== 5alpha-Androstane-3beta,17beta-diol disulfate ==

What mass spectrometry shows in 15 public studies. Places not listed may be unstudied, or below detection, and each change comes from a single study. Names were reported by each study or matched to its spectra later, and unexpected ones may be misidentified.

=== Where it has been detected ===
blood plasma (Homo sapiens) [11 studies]
blood serum (Homo sapiens) [2 studies]
urine (Homo sapiens) [2 studies]
feces (Homo sapiens) [1 study]
feces (microbial community with Homo sapiens) [1 study]